Tb927.11.11520 (glycosomal membrane protein), Trypanosoma brucei

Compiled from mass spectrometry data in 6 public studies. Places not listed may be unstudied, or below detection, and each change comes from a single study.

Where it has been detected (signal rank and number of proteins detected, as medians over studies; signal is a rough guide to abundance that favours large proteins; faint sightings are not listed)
cultured cells | rank 150 of 3700 (4 studies, 96 to 1000)
bloodstream form | rank 280 of 3900 (1 study)

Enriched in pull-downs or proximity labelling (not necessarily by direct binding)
TbVPS23 pull-down vs untagged control pull-down, in anti-GFP pull-downs from cryomilled Trypanosoma brucei cells: 9.7-fold (n=2)